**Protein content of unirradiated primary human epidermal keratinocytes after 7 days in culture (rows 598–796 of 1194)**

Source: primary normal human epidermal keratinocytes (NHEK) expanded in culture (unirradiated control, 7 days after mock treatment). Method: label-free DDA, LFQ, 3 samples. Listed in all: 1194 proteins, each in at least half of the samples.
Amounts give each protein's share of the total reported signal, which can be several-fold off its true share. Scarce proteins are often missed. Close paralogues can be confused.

DDX39B/DDX39A [Q13838]: 0.014%; VPS4B [O75351]: 0.014%; G6PD [P11413]: 0.013%; DCTN2 [Q13561]: 0.013%; CRYZ [Q08257]: 0.013%; KRT9 [P35527]: 0.013%; KPNA4 [O00629]: 0.013%; HEXB [P07686]: 0.013%; PFN2 [P35080]: 0.013%; AKR1C1 [Q04828]: 0.013%; PHPT1 [Q9NRX4]: 0.013%; USP14 [P54578]: 0.013%; MAOA [P21397]: 0.013%; PDIA4 [P13667]: 0.013%; HSPH1 [Q92598]: 0.013%; LRRC59 [Q96AG4]: 0.013%; EIF3F [O00303]: 0.013%; RCN1 [Q15293]: 0.013%; SYNCRIP [O60506]: 0.013%; DNM1L [O00429]: 0.013%; TMOD3 [Q9NYL9]: 0.013%; TES [Q9UGI8]: 0.013%; RPL19 [P84098]: 0.013%; ARCN1 [P48444]: 0.013%; GARS1 [P41250]: 0.013%; NARS1 [O43776]: 0.013%; COPB1 [P53618]: 0.012%; LGALS3 [P17931]: 0.012%; PSMB4 [P28070]: 0.012%; HNRNPL [P14866]: 0.012%.
GLRX3 [O76003]: 0.012%; PKP3 [Q9Y446]: 0.012%; HTRA1 [Q92743]: 0.012%; CSRP2 [Q16527]: 0.012%; HADH [Q16836]: 0.012%; PSMD6 [Q15008]: 0.012%; HNRNPUL2 [Q1KMD3]: 0.012%; PYCARD [Q9ULZ3]: 0.012%; EML2 [O95834]: 0.012%; AKR1A1 [P14550]: 0.012%; RTKN [Q9BST9]: 0.012%; DNPH1 [O43598]: 0.012%; SLC25A11 [Q02978]: 0.012%; EPRS1 [P07814]: 0.012%; PSMD14 [O00487]: 0.012%; ERP44 [Q9BS26]: 0.012%; COPA [P53621]: 0.012%; PSMB5 [P28074]: 0.012%; PEA15 [Q15121]: 0.012%; MAP2K2 [P36507]: 0.012%; CDV3 [Q9UKY7]: 0.012%; CPNE1 [Q99829]: 0.012%; PPL [O60437]: 0.012%; PSMD13 [Q9UNM6]: 0.012%; FHL1 [Q13642]: 0.012%; TARS1 [P26639]: 0.012%; IARS2 [Q9NSE4]: 0.012%; RPL23 [P62829]: 0.012%; VAPA [Q9P0L0]: 0.012%; VAMP8 [Q9BV40]: 0.012%.
STRAP [Q9Y3F4]: 0.012%; GART [P22102]: 0.012%; PRKCSH [P14314]: 0.012%; PSMC3 [P17980]: 0.012%; ATP6V1B2 [P21281]: 0.012%; MAPK1 [P28482]: 0.012%; DBNL [Q9UJU6]: 0.011%; ELOC [Q15369]: 0.011%; DDX3X/DDX3Y [O00571]: 0.011%; UFM1 [P61960]: 0.011%; PPP1R13L [Q8WUF5]: 0.011%; CYC1 [P08574]: 0.011%; SUCLG1 [P53597]: 0.011%; SFPQ [P23246]: 0.011%; FKBP4 [Q02790]: 0.011%; ATL3 [Q6DD88]: 0.011%; PAK2 [Q13177]: 0.011%; CALML5 [Q9NZT1]: 0.011%; ATP6V1H [Q9UI12]: 0.011%; RARS1 [P54136]: 0.011%; H4C1 [P62805]: 0.011%; TIGAR [Q9NQ88]: 0.011%; FERMT1 [Q9BQL6]: 0.011%; ADK [P55263]: 0.011%; SLC3A2 [P08195]: 0.011%; ACOT9 [Q9Y305]: 0.011%; RRBP1 [Q9P2E9]: 0.011%; GCLC [P48506]: 0.011%; RALA [P11233]: 0.011%; ERP29 [P30040]: 0.011%.
BLVRB [P30043]: 0.011%; EIF1AX [P47813]: 0.011%; BOLA2 [Q9H3K6]: 0.011%; NPC2 [P61916]: 0.011%; PSMC1 [P62191]: 0.011%; SEC13 [P55735]: 0.011%; TRIM25 [Q14258]: 0.011%; UQCRC1 [P31930]: 0.011%; LAMTOR5 [O43504]: 0.011%; ATP5ME [P56385]: 0.011%; UBE2N/UBE2NL [P61088]: 0.011%; DYNC1I2 [Q13409]: 0.011%; RPS9 [P46781]: 0.01%; HMOX2 [P30519]: 0.01%; RUVBL2 [Q9Y230]: 0.01%; TFG [Q92734]: 0.01%; PSMD11 [O00231]: 0.01%; VAMP3 [Q15836]: 0.01%; CAND1 [Q86VP6]: 0.01%; FARSA [Q9Y285]: 0.01%; FAHD1 [Q6P587]: 0.01%; RAP1GDS1 [P52306]: 0.01%; PSMC2 [P35998]: 0.01%; CDH1 [P12830]: 0.01%; KTN1 [Q86UP2]: 0.01%; PDHB [P11177]: 0.01%; CARHSP1 [Q9Y2V2]: 0.01%; ASS1 [P00966]: 0.01%; RAB2A [P61019]: 0.01%; PPP2R2A [P63151]: 0.01%.
SSB [P05455]: 0.01%; DYNC1LI2 [O43237]: 0.01%; DYNLRB1/DYNLRB2 [Q9NP97]: 0.01%; RPL37A [P61513]: 0.01%; PALLD [Q8WX93]: 0.01%; SNX6 [Q9UNH7]: 0.01%; HNRNPH2 [P55795]: 0.01%; PREP [P48147]: 0.01%; TMED10 [P49755]: 0.01%; PDLIM5 [Q96HC4]: 0.0099%; PCYOX1 [Q9UHG3]: 0.0099%; RPL36AL/RPL36A [Q969Q0]: 0.0099%; PSMB2 [P49721]: 0.0099%; DST [Q03001]: 0.0098%; GSTM3 [P21266]: 0.0098%; VARS1 [P26640]: 0.0098%; HSD17B4 [P51659]: 0.0098%; FLII [Q13045]: 0.0097%; LETM1 [O95202]: 0.0097%; GNB2 [P62879]: 0.0097%; PPP2CA [P67775]: 0.0097%; DNAJA2 [O60884]: 0.0097%; UBQLN2 [Q9UHD9]: 0.0096%; CA2 [P00918]: 0.0096%; VPS26A [O75436]: 0.0096%; IDH2 [P48735]: 0.0096%; NAP1L4 [Q99733]: 0.0096%; EIF3B [P55884]: 0.0096%; TXNL1 [O43396]: 0.0095%; SARS1 [P49591]: 0.0095%.
GAA [P10253]: 0.0095%; S100A13 [Q99584]: 0.0095%; KARS1 [Q15046]: 0.0095%; DHRS7 [Q9Y394]: 0.0094%; SBDS [Q9Y3A5]: 0.0094%; GLOD4 [Q9HC38]: 0.0094%; PSMD3 [O43242]: 0.0094%; DCTN1 [Q14203]: 0.0094%; RAC2 [P15153]: 0.0093%; RPN1 [P04843]: 0.0093%; SRP68 [Q9UHB9]: 0.0093%; EHD1 [Q9H4M9]: 0.0093%; NNT [Q13423]: 0.0093%; FBLIM1 [Q8WUP2]: 0.0093%; NANS [Q9NR45]: 0.0092%; DDT/DDTL [P30046]: 0.0092%; DDX17 [Q92841]: 0.0091%; FGFBP1 [Q14512]: 0.0091%; SEC22B [O75396]: 0.0091%; PML [P29590]: 0.0091%; FAU [P62861]: 0.009%; RAP1B/RAP1BL/RAP1A [P61224]: 0.009%; NAPA [P54920]: 0.009%; RTRAF [Q9Y224]: 0.009%; OGDH [Q02218]: 0.0089%; XPO1 [O14980]: 0.0089%; VPS29 [Q9UBQ0]: 0.0089%; EIF3C/EIF3CL [Q99613]: 0.0089%; DYNLL2 [Q96FJ2]: 0.0088%; APEH [P13798]: 0.0088%.
TNPO1 [Q92973]: 0.0088%; DGKA [P23743]: 0.0088%; DSG3 [P32926]: 0.0088%; STOML2 [Q9UJZ1]: 0.0088%; RTCB [Q9Y3I0]: 0.0088%; ECH1 [Q13011]: 0.0088%; SMS [P52788]: 0.0088%; ITGA2 [P17301]: 0.0088%; UBE2V1/UBE2V2 [Q13404]: 0.0087%; COPB2 [P35606]: 0.0087%; APMAP [Q9HDC9]: 0.0087%; ARF4 [P18085]: 0.0087%; OSTF1 [Q92882]: 0.0087%; SLK [Q9H2G2]: 0.0087%; SRSF3 [P84103]: 0.0087%; PSMD7 [P51665]: 0.0087%; HIBADH [P31937]: 0.0086%; XRCC5 [P13010]: 0.0086%; PDCD5 [O14737]: 0.0086%.